**Rpl26, KOW domain-containing protein in Cavia porcellus [A0A286XLT0]**

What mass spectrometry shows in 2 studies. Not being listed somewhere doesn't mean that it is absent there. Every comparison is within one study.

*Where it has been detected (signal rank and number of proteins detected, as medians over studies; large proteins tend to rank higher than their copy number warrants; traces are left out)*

retina [rank 800 of 6600 (1 study)]
sclera [rank 870 of 6100 (1 study)]
choroid [rank 1100 of 6700 (1 study)]

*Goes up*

aortic constriction plus isoproterenol heart failure vs sham control, in left ventricle free wall of guinea pig hearts: 1.4× (n=4)